**Oas1h 2',5'-oligoadenylate synthetase-like 6 in Mus musculus [Q8VI97]**

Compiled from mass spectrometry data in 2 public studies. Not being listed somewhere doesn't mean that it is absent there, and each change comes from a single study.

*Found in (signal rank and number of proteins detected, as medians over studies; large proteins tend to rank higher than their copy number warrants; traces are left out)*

full-grown oocytes: #2200 of 4200 (1 study)

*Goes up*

postnatal day 10 vs day 5 — oocytes isolated from mouse ovaries — 3x (n=6)
postnatal day 15 vs day 10 — oocytes isolated from mouse ovaries — 3.2x (n=6)

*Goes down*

4F mini-oocytes (day 21) vs in vivo fully grown oocytes — oocyte-like cells (mini-oocytes) induced in culture from mouse embryonic stem cells vs fully grown oocytes collected from ovaries of mice — quantified only in In vivo oocytes (n=3)
8F mini-oocytes (day 21) vs in vivo fully grown oocytes — oocyte-like cells (mini-oocytes) induced in culture from mouse embryonic stem cells vs fully grown oocytes collected from ovaries of mice — quantified only in In vivo oocytes (n=3)